## Uncharacterized protein (PP_1712), Pseudomonas putida

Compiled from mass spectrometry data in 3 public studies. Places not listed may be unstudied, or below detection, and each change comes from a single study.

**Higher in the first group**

* 24 h vs 8 h in deepwell plates, in Pseudomonas putida KT2440 engineered strain 2595: 3.5× (n=3)
* acetate vs glucose as sole carbon source, in rhamnolipid-producing Pseudomonas putida JAG1 (KT2440 derivative) cells grown in M9 mineral medium: 4.9× (n=5)

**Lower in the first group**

* 50 uM PQQ vs DMSO, start-phase culture, in Pseudomonas putida KT2440 cells: 3.3× (n=4)